== ZMO1548, Squalene-hopene cyclase in Zymomonas mobilis ==

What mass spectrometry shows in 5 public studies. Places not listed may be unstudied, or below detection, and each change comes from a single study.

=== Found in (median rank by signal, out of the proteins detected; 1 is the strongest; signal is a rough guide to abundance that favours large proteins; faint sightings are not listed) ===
- cultured cells: rank 530 of 1500 (5 studies, 500 to 860)

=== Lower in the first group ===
- cellobiose-adapted growth vs glucose growth, in cell pellets of Zymomonas mobilis ZM4 expressing Caulobacter crescentus glycosyl hydrolase GH3: 2.4× (n=3)
- cellobiose-adapted growth vs glucose growth, in extracellular fraction (culture supernatant) of Zymomonas mobilis ZM4 expressing Caulobacter crescentus glycosyl hydrolase GH3: 1.9× (n=3)
- sucrose-adapted growth vs glucose growth, in extracellular fraction (culture supernatant) of Zymomonas mobilis ZM4 expressing Caulobacter crescentus glycosyl hydrolase GH3: 2.3× (n=3)
- minimal vs rich medium, anaerobic, growth phase, in Zymomonas mobilis ZM4 cells grown in minimal medium with glucose vs Zymomonas mobilis ZM4 cells grown in rich medium with glucose: 1.5× (n=3)